At4g30010 (AT4g30010/F6G3_40) in Arabidopsis thaliana

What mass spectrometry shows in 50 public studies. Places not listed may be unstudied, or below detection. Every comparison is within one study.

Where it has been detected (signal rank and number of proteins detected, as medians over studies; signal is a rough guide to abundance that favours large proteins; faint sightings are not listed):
* cultured cells — no. 580 of 3500 (3 studies, 330 to 610)
* seed — no. 680 of 4400 (2 studies, 500 to 860)
* cell suspension culture — no. 830 of 4800 (1 study)
* root — no. 1100 of 6600 (5 studies, 780 to 1600)
* whole plant — no. 920 of 4600 (5 studies, 330 to 1900)
* seedling — no. 900 of 4000 (13 studies, middle half 830 to 1400)
* rosette — no. 1200 of 4600 (2 studies, 1100 to 1300)
* dry seed — no. 960 of 2800 (1 study)
* mature pollen — no. 1200 of 3700 (1 study)
* shoot — no. 1400 of 4800 (4 studies, 800 to 1600)
* embryo — no. 930 of 1900 (1 study)
* leaf — no. 1300 of 2700 (8 studies, middle half 1000 to 1500)
* leaf epidermis — no. 1700 of 3700 (1 study)
* leaf epidermis (Arabidopsis thaliana with Fusarium graminearum) — no. 1800 of 3600 (1 study)

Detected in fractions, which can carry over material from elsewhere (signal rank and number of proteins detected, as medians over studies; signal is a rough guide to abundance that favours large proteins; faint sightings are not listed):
* chloroplasts — no. 290 of 3700 (1 study)
* root, plasma membrane — no. 340 of 4800 (1 study)
* leaf, thylakoid membranes — no. 220 of 2000 (1 study)
* pollen, mitochondria — no. 160 of 880 (1 study)
* shoot, thylakoids — no. 600 of 2600 (1 study)
* leaf, membranes — no. 780 of 2600 (1 study)

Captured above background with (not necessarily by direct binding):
* anti-GFP pull-downs from three-week-old Arabidopsis thaliana plants | SWP73B-YFP pull-down vs YFP-only control | 2.3x (n=6)
* anti-GFP pull-downs from three-week-old Arabidopsis thaliana plants | SWP73A-YFP pull-down vs YFP-only control | 2.3x (n=6)
* anti-GFP pull-downs from three-week-old Arabidopsis thaliana plants | SWI3D-YFP pull-down vs YFP-only control | 2.5x (n=3)
* streptavidin pull-downs from 7-day-old Arabidopsis thaliana seedlings expressing TurboID-Venus-ROP6 vs streptavidin pull-downs from 7-day-old Arabidopsis thaliana seedlings expressing TurboID-YFP | TurboID-ROP6 pull-down vs TurboID-YFP alone, both mock-treated | 4x (n=3)